**Adenosylhomocysteinase-like 2 (Ahcyl2) in Rattus norvegicus**

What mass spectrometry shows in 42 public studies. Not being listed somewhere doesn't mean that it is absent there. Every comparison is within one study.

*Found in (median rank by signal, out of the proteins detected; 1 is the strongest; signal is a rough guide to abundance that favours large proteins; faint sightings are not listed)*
* medial amygdala [rank 210 of 4500 (1 study)]
* neurointermediate lobe of pituitary [rank 450 of 7400 (2 studies, 340 to 560)]
* cultured neuronal cells [rank 590 of 6300 (1 study)]
* INS-1E cells [rank 940 of 10000 (1 study)]
* INS-1 cells [rank 880 of 5000 (1 study)]
* medial prefrontal cortex [rank 880 of 4500 (1 study)]
* kidney tubules [rank 1100 of 5900 (1 study)]
* colon [rank 610 of 1800 (1 study)]
* nucleus accumbens [rank 1200 of 5900 (2 studies, 290 to 2100)]
* bone marrow mesenchymal stromal cells [rank 1300 of 7300 (1 study)]
* cortical neurons [rank 890 of 3300 (2 studies, 840 to 940)]
* kidney [rank 1200 of 6200 (4 studies, 370 to 1600)]
* hippocampus [rank 1100 of 4400 (9 studies, middle half 350 to 1400)]
* urine [rank 740 of 1900 (1 study)]
* trigeminal ganglion [rank 1400 of 4800 (1 study)]
* cerebellum molecular layer [rank 1400 of 5100 (1 study)]
* heart [rank 1500 of 5400 (2 studies, 670 to 2400)]
* testis [rank 1500 of 4400 (2 studies, 640 to 2400)]
* PC12 cells [rank 1400 of 3700 (2 studies, 900 to 1900)]
* cerebellar white matter [rank 1600 of 4900 (1 study)]
* NR8383 cells [rank 1800 of 6000 (1 study)]
* glomerulus [rank 2200 of 6200 (1 study)]
* brain [rank 1800 of 3900 (3 studies, 440 to 2200)]
* prostate [rank 1800 of 3900 (1 study)]
* R28 cells [rank 2000 of 4200 (1 study)]
* cerebral cortex [rank 2000 of 3900 (1 study)]
* frontal cortex [rank 2500 of 5800 (2 studies, 2400 to 2700)]
* neocortex [rank 2000 of 3300 (1 study)]
* lung [rank 3300 of 7600 (2 studies, 3200 to 3300)]
* liver [rank 3100 of 5600 (2 studies, 1700 to 4500)]
* cardiomyocytes [rank 3500 of 5500 (1 study)]

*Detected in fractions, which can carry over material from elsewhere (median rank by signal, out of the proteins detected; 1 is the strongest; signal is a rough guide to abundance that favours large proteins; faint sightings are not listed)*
* INS-1E cells, cytoplasm [rank 460 of 6800 (1 study)]
* INS-1E cells, membranes [rank 1900 of 9300 (1 study)]
* INS-1E cells, nucleus [rank 2300 of 9300 (1 study)]

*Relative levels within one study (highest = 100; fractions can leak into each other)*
* kidney 100, testis 37, skeletal muscle 30, lung 20
* fractions of INS-1E cells: cytoplasm 100, whole 34, membranes 14, nucleus 11

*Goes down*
* colonic epithelial cells isolated from male Wistar Munich rats; bile acid diet (1% w/w, 10 days) vs control diet: 1.4-fold (n=5)

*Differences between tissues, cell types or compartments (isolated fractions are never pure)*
* Rattus norvegicus brain; synaptic vesicle fraction vs synaptosome fraction: 13-fold lower (n=3)
* Rattus norvegicus INS-1E cells; cytoplasm vs total lysate: 2.3-fold higher (n=3)
* Rattus norvegicus INS-1E cells; membrane fraction vs total lysate: 3-fold lower (n=3)
* Rattus norvegicus INS-1E cells; nucleus vs total lysate: 3.1-fold lower (n=3)
* Rattus norvegicus; lung vs kidney: 5.4-fold lower (n=4)
* Rattus norvegicus; leg muscle vs kidney: 3.1-fold lower (n=4)
* Rattus norvegicus; testis vs kidney: 2.6-fold lower (n=4)